== TGGT1_293870 (Thioredoxin) in Toxoplasma gondii ==

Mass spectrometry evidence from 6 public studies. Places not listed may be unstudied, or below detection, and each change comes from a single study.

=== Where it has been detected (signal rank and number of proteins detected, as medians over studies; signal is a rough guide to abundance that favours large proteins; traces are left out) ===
cultured cells | rank 40 of 2600 (1 study)
tachyzoites | rank 170 of 4400 (3 studies, 97 to 230)

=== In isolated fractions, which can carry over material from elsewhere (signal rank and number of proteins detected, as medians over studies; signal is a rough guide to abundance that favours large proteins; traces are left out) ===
tachyzoites, vesicle-depleted supernatant | rank 89 of 510 (1 study)
tachyzoites, secreted proteins | rank 100 of 610 (1 study)

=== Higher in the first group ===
cultured human cells; Toxoplasma gondii infection vs uninfected: quantified only in infected (n=6)